Homo sapiens ZMYND11 Zinc finger MYND domain-containing protein 11

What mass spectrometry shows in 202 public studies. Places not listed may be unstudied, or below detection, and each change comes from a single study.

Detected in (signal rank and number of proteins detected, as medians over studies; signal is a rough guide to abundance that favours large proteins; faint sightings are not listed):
  NCI-H929 cells  #1700 of 8500 (1 study)
  OV231 cells  #1700 of 7200 (1 study)
  PEO1 cells  #1600 of 6300 (1 study)
  tumor pericytes  #1800 of 5600 (1 study)
  iPSC-derived neural cells  #2500 of 8300 (1 study)
  blastocyst  #2200 of 5800 (1 study)
  skin tumor  #2400 of 6500 (1 study)
  iPSC-derived cardioids  #2100 of 4600 (1 study)
  T-ALL cells  #2700 of 7500 (1 study)
  KBM-7 cells  #2700 of 7500 (1 study)
  OVCAR-3 cells  #2700 of 7300 (1 study)
  fibroblasts (Homo sapiens with Murine respirovirus)  #2900 of 7300 (1 study)
  N/TERT-1 keratinocytes  #2800 of 6900 (1 study)
  NCI-H660 cells  #3400 of 9500 (1 study)
  JJN-3 cells  #3300 of 8400 (1 study)
  A-498 cells  #3100 of 7400 (1 study)
  MM.1S cells  #3400 of 8300 (1 study)
  prostate cancer organoids  #3100 of 7100 (1 study)
  fibroblasts  #3300 of 7500 (2 studies, 2800 to 3700)
  Panc 10.05 cells  #2800 of 5500 (1 study)
  OV81.2 cells  #3300 of 7200 (1 study)
  ovarian clear cell carcinoma cells  #3100 of 6100 (1 study)
  iPSC-derived midbrain progenitor cells  #3200 of 6700 (1 study)
  peripheral blood leukocytes  #2600 of 4100 (1 study)
  HSMM-C3 cells  #2600 of 4100 (1 study)
  neurons  #3100 of 5800 (1 study)
  KM12 cells  #3300 of 6700 (1 study)
  memory T cells  #3000 of 5500 (1 study)
  SW1990 cells  #3400 of 7000 (1 study)
  BT-20 cells  #3700 of 8100 (1 study)
  SEM cells  #3700 of 8100 (1 study)
  MFM223 and MDA-MB-231 cells  #3500 of 6900 (1 study)
  embryoid bodies  #4100 of 9500 (1 study)
  CD8+ CAR-T cells  #3300 of 6400 (1 study)
  naive T cells  #3100 of 5400 (1 study)
  kidney organoids  #2700 of 4200 (1 study)
  breast tumor  #2900 of 4600 (1 study)
  RH36 cells  #2800 of 4300 (1 study)
  U937 cells  #3600 of 7300 (1 study)
  neural progenitor cells  #3500 of 6700 (2 studies, 3300 to 3800)
  iPSC-derived microglia  #3500 of 6500 (1 study)
  K029A cells  #3500 of 6600 (1 study)
  pleura  #3200 of 5500 (1 study)
  double-positive cells  #3300 of 5800 (1 study)
  embryonic stem cells  #4200 of 9300 (2 studies, 3800 to 4700)
  soleus muscle  #3300 of 5800 (1 study)
  MEL202 R625G-DEG cells  #3900 of 7900 (1 study)
  Ishikawa cells  #3600 of 6800 (1 study)
  RKO cells  #3700 of 7100 (4 studies, 3300 to 5100)
  iPSC-derived cardiomyocytes  #4100 of 8600 (2 studies, 3300 to 4900)
  prostate cancer cells  #4000 of 8400 (2 studies, 3000 to 5100)
  THP-1 cells  #3500 of 6200 (4 studies, 3300 to 4700)
  A549 cells (Homo sapiens with Influenza A virus)  #4100 of 8600 (1 study)
  Calu-3 cells  #3800 of 7400 (1 study)
  cerebral organoids  #3900 of 7700 (2 studies, 3400 to 4500)
  peripheral blood mononuclear cells  #3500 of 6100 (2 studies, 3500 to 3600)
  skin  #3300 of 5400 (1 study)
  SK-MEL-147 cells  #4100 of 8000 (1 study)
  proximal tubular epithelial cells  #3700 of 6400 (1 study)
  medulloblastoma  #4100 of 8200 (1 study)
  testis  #3500 of 5700 (1 study)
  midbrain organoids  #3700 of 6300 (1 study)
  medulloblastoma tumor  #4200 of 8300 (1 study)
  Caco-2 cells (Homo sapiens with Severe acute respiratory syndrome coronavirus 2)  #4000 of 7400 (1 study)
  induced neurons  #3900 of 7000 (2 studies, 3200 to 4600)
  MDA-MB-468 cells  #4900 of 11000 (1 study)
  HaCaT cells (Homo sapiens with Human alphaherpesvirus 1)  #3600 of 5800 (1 study)
  foreskin fibroblasts  #4500 of 9000 (1 study)
  Caco-2 cells  #4100 of 7400 (1 study)
  A549-hACE2 cells  #3900 of 6700 (1 study)
  craniopharyngioma  #3500 of 5300 (1 study)
  MCF7 cells  #4000 of 7100 (10 studies, middle half 3700 to 4500)
  A549-hACE2 cells (Homo sapiens with Severe acute respiratory syndrome coronavirus 2)  #3900 of 6700 (1 study)
  iPSC-derived neuronal cells  #4200 of 7600 (1 study)
  Calu-3 cells (Homo sapiens with Severe acute respiratory syndrome coronavirus 2)  #4100 of 7400 (1 study)
  LM2 cells  #4200 of 7400 (1 study)
  Huh7 cells (Homo sapiens with MERS coronavirus)  #4000 of 6900 (1 study)
  NCI-H2030 cells  #4300 of 7900 (1 study)
  LNCaP AI cells  #4000 of 6700 (1 study)
  A549 cells  #4300 of 7700 (6 studies, 3100 to 6100)
  HT-1080 cells  #4600 of 8500 (2 studies, 4300 to 4800)
  OVCAR-8 cells  #4000 of 6600 (1 study)
  1321N1 cells  #5200 of 11000 (1 study)
  BLM cells  #4400 of 7700 (1 study)
  D283 Med cells  #4900 of 9600 (1 study)
  MDA-MB-231 cells  #4300 of 7300 (8 studies, middle half 3800 to 4400)
  dermal microvascular endothelial cells  #4100 of 6500 (1 study)
  MIA PaCa-2 cells  #4100 of 6500 (4 studies, 3700 to 5800)
  CD4+ T cells  #4500 of 7700 (2 studies, 3700 to 5300)
  cortical organoids  #4000 of 6100 (1 study)
  SH-SY5Y cells  #4600 of 8000 (6 studies, 2900 to 5500)
  LPS141 cells  #4700 of 8200 (1 study)
  articular chondrocytes  #4400 of 7200 (1 study)
  OPM-2 cells  #4700 of 8100 (1 study)
  HT-29 cells  #4300 of 6800 (3 studies, 2200 to 5800)
  HFFF-TERT fibroblasts (Homo sapiens with human cytomegalovirus)  #4400 of 7300 (1 study)
  Jurkat cells  #4500 of 7600 (6 studies, 3300 to 6200)
  renal proximal tubular epithelial cells (Homo sapiens with BK polyomavirus)  #4500 of 7500 (1 study)
  LNCaP cells  #4900 of 8800 (1 study)
  SUM159PT cells  #4200 of 6400 (1 study)
  pancreatic neuroendocrine neoplasm  #4400 of 7000 (1 study)
  1BR3-hTERT cells  #4500 of 7400 (1 study)
  CD34+ hematopoietic stem/progenitor cells  #4400 of 7000 (1 study)
  SNU-C5 cells (Homo sapiens with Escherichia coli)  #5000 of 9100 (1 study)
  renal proximal tubular epithelial cells  #4600 of 7500 (1 study)
  BT-549 cells  #4500 of 7200 (2 studies, 4200 to 4900)
  MRC-5 cells  #4100 of 5900 (1 study)
  SNU-C5 cells  #4800 of 8000 (1 study)
  TT cells  #4800 of 8100 (1 study)
  HaCaT cells  #4500 of 7100 (2 studies, 3500 to 5500)
  HepG2 cells  #4800 of 8000 (4 studies, 4100 to 5500)
  SK-MEL-2 cells  #4900 of 8000 (1 study)
  Huh7 cells  #4900 of 8200 (5 studies, 4200 to 6900)
  SU.86.86 cells  #4800 of 7900 (1 study)
  NALM-6 cells  #4900 of 8100 (1 study)
  SK-MEL-28 cells  #5700 of 11000 (1 study)
  induced pluripotent stem cells  #4700 of 7500 (4 studies, 3800 to 5300)
  22Rv1 cells  #4700 of 7300 (1 study)
  TEX cells  #4500 of 6800 (1 study)
  giant cell tumor of bone cells  #4600 of 7000 (1 study)
  osteosarcoma cells  #4700 of 7100 (1 study)
  Huh7 cells (Homo sapiens with Severe acute respiratory syndrome coronavirus 2)  #4800 of 7600 (1 study)
  Hep3B2.1-7 cells  #4500 of 6600 (1 study)
  cancer cell lines  #4700 of 6900 (2 studies, 4300 to 5000)
  A431 cells  #5000 of 7900 (1 study)
  osteoblasts  #4700 of 7100 (1 study)
  urothelial cells (Homo sapiens with BK polyomavirus)  #4900 of 7500 (1 study)
  cultured breast cell line  #4700 of 6900 (1 study)
  kidney tubular epithelial cells  #5500 of 9200 (1 study)
  PSN1 cells  #5400 of 8900 (1 study)
  bone marrow mesenchymal stem cells  #4800 of 7100 (1 study)
  VCaP cells  #4800 of 7100 (1 study)
  U2OS cells  #5100 of 8000 (1 study)
  RD cells  #5100 of 7700 (2 studies, 3500 to 6600)
  urothelial cells  #5000 of 7500 (1 study)
  KYSE-270 cells  #5300 of 8300 (1 study)
  MCF7 and T47D cells  #5000 of 7400 (1 study)
  gastric cancer cell lines  #5100 of 7500 (1 study)
  NCI-H1975 cells  #5200 of 7900 (1 study)
  mobilized peripheral blood CD34+ cells  #5400 of 8300 (1 study)
  HCT116 cells  #5600 of 9000 (3 studies, 4300 to 6000)
  LS180 cells  #6200 of 11000 (1 study)
  ARPE-19 cells  #5400 of 8300 (1 study)
  Flp-In 293 cells  #5200 of 7700 (1 study)
  NB1 cells  #5500 of 8300 (2 studies, 4500 to 6400)
  Flp-In T-REx 293 cells  #5500 of 8300 (1 study)
  PC-3 cells  #5700 of 9000 (1 study)
  leukemic stem/progenitor cells  #5400 of 7800 (1 study)
  K562 cells  #5500 of 8200 (2 studies, 5400 to 5700)
  A375 cells  #5600 of 8500 (2 studies, 5600 to 5700)
  aortic endothelial cells  #5700 of 8600 (1 study)
  brain endothelial cells  #5700 of 8500 (1 study)
  COR-L24 cells  #5800 of 8500 (1 study)
  kidney endothelial cells  #5800 of 8500 (1 study)
  liver endothelial cells  #5800 of 8400 (1 study)
  lung endothelial cells  #5900 of 8500 (1 study)
  HUVEC  #5900 of 8500 (1 study)

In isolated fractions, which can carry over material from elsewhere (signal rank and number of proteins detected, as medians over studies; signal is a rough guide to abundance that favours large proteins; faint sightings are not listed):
  RPE1 cells, chromatin  #660 of 4600 (1 study)
  Huh7 cells, nucleus  #820 of 4200 (1 study)
  H1299 cells, nuclear inclusions  #910 of 3300 (1 study)
  fibroblasts, nucleus  #1800 of 6600 (1 study)
  fibroblasts, nucleus (Homo sapiens with Murine respirovirus)  #1900 of 6600 (1 study)

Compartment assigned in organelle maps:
  nucleus  NCI-H1975 cells, NCI-H2009 cells, NCI-H727 cells, HEK293 cells, SGBS preadipocytes
  nucleus, including nucleolus  HCC827 cells, MCF7 cells, NCI-H322 cells, U251 cells
  chromatin  U2OS cells, A549 cells

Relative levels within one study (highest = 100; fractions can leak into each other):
  thyroid cancer cells 100, urinary tract cancer cells 73, biliary tract cancer cell lines 69, endometrium cancer cell lines 67, down to prostate cancer cell lines 42
  HCC70 cells 100, LCC2 cells 75, HCC1569 cells 74, MCF7 cells 73, down to HCC1937 cells 53
  RPE1 cells 100, HCT116 cells 66, U2OS cells 51, HEK293T cells 49
  SK-MEL-147 cells 100, NCI-H2030 cells 87, BLM cells 83, LPS141 cells 77, down to K562 cells 23
  Panc 10.05 cells 100, SW1990 cells 74, MIA PaCa-2 cells 45, HPAC cells 31, down to PANC-1 cells 15
  fractions of neural stem cells: nucleus 100, whole 6, cytosol 5

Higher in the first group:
  cortical organoids (IDMA medium) vs undifferentiated iPSCs, in 10-week cortical organoids differentiated from human induced pluripotent stem cells vs human induced pluripotent stem cells (UCLiOO017-A-1 line): 2.2x (n=3)
  embryoid bodies vs iPSCs, in embryoid bodies differentiated from human hi12 iPSCs vs human hi12 induced pluripotent stem cells: 1.4x (n=3)
  MLN4924 (2 µM, 24 h) vs DMSO, in human HEK293T cells: 1.9x (n=3)
  chronic heat stress 39 °C for 1 day vs 37 °C, wild type, in human HEK293T cells: 1.5x (n=3)
  chronic heat stress 39 °C for 4 days vs 37 °C, wild type, in human HEK293T cells: 1.7x (n=3)
  chronic heat stress 39 °C for 1 day vs 37 °C, Hsp90α knockout, in human HEK293T cells: 1.6x (n=3)
  cPDS vs untreated, in human HEK293T cells: 2.1x (n=5)
  MG132 (from 2 h after infection) vs no MG132, in vaccinia virus infection at 12 h, in human HFFF-TERT fibroblasts: 1.5x (n=3)
  25 µM mitragynine (24 h) vs DMSO vehicle, in human HT-29 colorectal adenocarcinoma cells: 2.2x (n=5)
  50 µM mitragynine (24 h) vs DMSO vehicle, in human HT-29 colorectal adenocarcinoma cells: 1.6x (n=5)
  day 8 vs day 0 of neuronal differentiation, in H9 human embryonic stem cells differentiating into induced neurons by NGN2 induction: 1.3x (n=2)
  day 7 of differentiation vs day 0 iPSCs, in human Ff-I01 iPSCs differentiated into hepatocyte-like cells in 2D culture: 1.4x (n=3)
  day 9 of differentiation vs day 0 iPSCs, in human Ff-I01 iPSCs differentiated into hepatocyte-like cells in 2D culture: 1.8x (n=3)
  day 11 of differentiation vs day 0 iPSCs, in human Ff-I01 iPSCs differentiated into hepatocyte-like cells in 2D culture: 1.8x (n=3)
  day 21 of differentiation vs day 0 iPSCs, in human Ff-I01 iPSCs differentiated into hepatocyte-like cells in 2D culture: 2x (n=3)
  co-culture with neural progenitor cells vs spheroids alone, in human MCF-7 breast cancer cells FACS-sorted from 3D spheroids: 1.4x (n=4)
  long-term estrogen-deprived (LTED) vs parental, both serum-starved and unstimulated, in human MCF7 breast cancer cells: 1.8x (n=3)
  long-term estrogen-deprived (LTED) cells in their own estrogen-free medium vs parental cells in normal medium, in human MCF7 breast cancer cells: 1.5x (n=3)
  DOT1L inhibitor plus EZH2 inhibitor vs DMSO, in human OCI-Ly18 diffuse large B cell lymphoma cells: 2.4x (n=4)
  PRLX-93936 (500 nM, 10 h) vs DMSO, in human PANC-1 pancreatic cancer cells: 1.7x (n=3)
  SW620 vs SW480 cells, in human SW620 colorectal adenocarcinoma cells vs human SW480 colorectal adenocarcinoma cells: 2.3x (n=3)
  DON vs untreated, in human U1 promonocytic cells latently infected with HIV-1: 1.5x (n=3)
  DON plus prostratin vs untreated, in human U1 promonocytic cells latently infected with HIV-1: 1.5x (n=3)
  DON plus prostratin vs untreated, in human U937 promonocytic cells: 1.4x (n=3)

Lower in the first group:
  22Rv1 prostate cancer cells vs benign RWPE-1 cells, both in MEM, in human 22Rv1 prostate cancer cells vs human RWPE-1 benign prostate epithelial cells: 2.4x (n=3)
  tubercidin vs DMSO, SARS-CoV infected, in human A549-ACE2 cells: 1.5x (n=4)
  EBV infection (2 days) vs uninfected, in primary B cells isolated from human peripheral blood and cultured: 3.3x (n=3)
  EBV infection (4 days) vs uninfected, in primary B cells isolated from human peripheral blood and cultured: 4.1x (n=3)
  EBV infection (7 days) vs uninfected, in primary B cells isolated from human peripheral blood and cultured: 4.2x (n=3)
  EBV infection (14 days) vs uninfected, in primary B cells isolated from human peripheral blood and cultured: 3.9x (n=3)
  EBV infection (28 days) vs uninfected, in primary B cells isolated from human peripheral blood and cultured: 3.9x (n=3)
  doxycycline-induced EWSR1-ERG knockdown vs untreated, in human CHLA-25 Ewing sarcoma cells with doxycycline-inducible EWSR1-ERG shRNA: 2.6x (n=3)
  covalent PIN1 inhibitor CL71 vs DMSO, in cultured human cells: 1.3x (n=2)
  orthochromatic stage vs polychromatophilic stage, in FACS-sorted erythroid cells from in vitro differentiation of human CD34+ hematopoietic stem and progenitor cells: 1.7x (n=4)
  gefitinib-resistant HCC827/GR vs parental HCC827, in human HCC827 lung adenocarcinoma cells: quantified only in HCC827 parental (n=3)
  BI03058451 (1 µM, 24 h) vs DMSO, in human HEK293 cells: 1.4x (n=3)
  cycloheximide (100 µg/ml, 24 h) vs DMSO, in human HEK293 cells: 1.4x (n=3)
  CC-885 (1 µM, 24 h) vs DMSO, in human HEK293 cells: 1.4x (n=3)
  doxycycline-induced SPG7 E409Q vs uninduced (DMSO), in human HEK cells with inducible His-tagged SPG7: 1.6x (n=5)
  serum starvation (0.01% FBS, 1 day) vs complete medium, in proliferative early-passage human IMR90 lung fibroblasts: 1.8x (n=3)
  iPSC-derived endothelial cells (day 21) vs undifferentiated iPSCs, in human iPSC-derived endothelial cells vs human induced pluripotent stem cells: 3.1x (n=3)
  differentiation day 4 (96 h) vs proliferating myoblasts (day -1), in immortalized human KM155C25 skeletal muscle satellite cells: 1.4x (n=3)
  LNCaP prostate cancer cells vs benign RWPE-1 cells, both in MEM, in human LNCaP prostate cancer cells vs human RWPE-1 benign prostate epithelial cells: quantified only in RWPE-1 MEM (n=3)
  palbociclib (7 days) vs DMSO, in serum-containing medium, in human MDA-MB-231 breast cancer cells: 2.3x (n=2)
  palbociclib (7 days) vs DMSO, serum-free medium for the last 24 h, in human MDA-MB-231 breast cancer cells: 2x (n=3)
  doxycycline-induced EWSR1-FLI1 knockdown vs untreated, in human MHH-ES-1 Ewing sarcoma cells with doxycycline-inducible EWSR1-FLI1 shRNA: 2.8x (n=3)
  palbociclib (24 h) vs DMSO, in human MM.1S multiple myeloma cells: 1.3x (n=2)
  YKL-06-102 (24 h) vs DMSO, in human MM.1S multiple myeloma cells: 1.4x (n=2)
  doxycycline-induced CDS2 knockout vs DMSO vehicle, in human OMM2.5 uveal melanoma cells expressing Cas9 with a doxycycline-inducible CDS2 sgRNA: 1.4x (n=3)
  MEK inhibitor (72 h) vs DMSO, in human high-grade serous ovarian cancer cells: quantified only in DMSO (n=3)
  RMC-7977 (168 h) vs DMSO, in human PANC-1 pancreatic cancer cells: 2x (n=3)
  PC3 prostate cancer cells vs benign RWPE-1 cells, both in MEM, in human PC3 prostate cancer cells vs human RWPE-1 benign prostate epithelial cells: 2.6x (n=3)
  day 18 vs day 0 of neuronal induction, 2D culture, in human ReNcell neural stem cells differentiated into neurons: 1.5x (n=2)
  palbociclib 6 days vs 2 days, in human RPE1 cells arrested in G1 with palbociclib: 1.7x (n=3)
  palbociclib alone (enlarged) vs palbociclib plus Torin1 for 6 days, in human RPE1 cells arrested in G1 with palbociclib: 1.5x (n=3)
  enlarged cells vs contact-inhibited cells, both in palbociclib for 6 days, in human RPE1 cells arrested in G1 with palbociclib: 1.7x (n=3)
  differentiation for 10 days vs undifferentiated, wild type, in human SH-SY5Y neuroblastoma cells: 2.6x (n=3)
  VZV infection (48 h) vs uninfected, in human SK-N-BE2 neuroblastoma cells: 1.6x (n=12)
  MZ1-resistant vs parental, in human SUM159 breast cancer cells: quantified only in parental (n=4)

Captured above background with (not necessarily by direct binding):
  guanidine-extracted ECM-enriched fraction vs tissue lysis buffer soluble fraction, in engineered vascular tissues (fibrin-based 3D hydrogels) from primary human aortic smooth muscle cells, deglycosylated: 16x (n=7)
  RING1B pull-down vs IgG control, cycling cells, in anti-RING1B pull-downs from human fibroblasts vs anti-IgG pull-downs from human fibroblasts: quantified only in Cycling RING1B (n=3)
  RING1B pull-down vs IgG control, quiescent cells, in anti-RING1B pull-downs from human fibroblasts vs anti-IgG pull-downs from human fibroblasts: quantified only in Quiescent RING1B (n=3)
  organic solvent extraction followed by Ti4+-IMAC capture vs total cell lysate, in human 293T cells: quantified only in Ti4+-IMAC capture (n=3)
  SRSF7-GFP pull-down vs GFP alone, both with DMSO-free untreated cells, in anti-GFP pull-downs from human MDA-MB-231 cells expressing SRSF7-GFP vs anti-GFP pull-downs from human MDA-MB-231 cells expressing GFP: 4x (n=4)
  H3K9me3-targeted ProtA-Turbo vs IgG-targeted control, in streptavidin pull-downs after antibody-targeted ProtA-Turbo biotinylation in human U937 cells: 3x (n=3)

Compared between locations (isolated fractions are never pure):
  nucleus vs cytosol, resting cells, in Homo sapiens CD4+ T cells: 17x higher (n=3)
  nuclear vs cytoplasmic fraction, mock-infected, in Homo sapiens foreskin fibroblasts: quantified only in Nucleus mock (n=3)
  nucleus vs whole cell input, in human neural stem cells: 13x higher (n=4)
  nucleus vs cytosol, in human neural stem cells: 20x higher (n=4)
  RKO cells vs iPSCs, in Homo sapiens: 1.8x higher (n=3)

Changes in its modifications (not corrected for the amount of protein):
  K441 acetylation (Q15326): KANSL2 knockout vs wild type, in human JJN3 multiple myeloma cells: 1.3x lower (n=4)
  S403 phosphorylation (Q15326): SCF (8 min) vs untreated, in human skin-derived mast cells cultured from skin: quantified only in SCF 8 min (n=3)
  S403 phosphorylation (Q15326): SCF (30 min) vs untreated, in human skin-derived mast cells cultured from skin: quantified only in SCF 30 min (n=3)
  S403 phosphorylation (Q15326): SCF (8 min) vs untreated, in human skin-derived mast cells cultured from foreskin tissue: quantified only in SCF 8 min (n=3)
  S403 phosphorylation (Q15326): SCF (30 min) vs untreated, in human skin-derived mast cells cultured from foreskin tissue: quantified only in SCF 30 min (n=3)
  S421 phosphorylation (Q15326): 10% serum (10 min) vs untreated, in human DLD-1 cells: 65x higher (n=4)
  S421 phosphorylation (Q15326): cisplatin for 24 h vs untreated, V5 control cells, in human OVCAR5 ovarian cancer cells: quantified only in V5 cisplatin 24h (n=4)
  S444 phosphorylation (Q15326): MRTX1257 (72 h) vs DMSO, in human NCI-H358 lung cancer cells: 1.4x higher (n=4)
  S444 phosphorylation (Q15326): brigatinib (2.5 µM, 24 h) vs untreated, in human OVCAR-8 ovarian cancer cells: 2.4x lower (n=3)
  S444 phosphorylation (Q15326): vvDD-IL2 vaccinia virus infection vs mock, in human PANC-1 pancreatic carcinoma cells: 1.3x higher (n=4)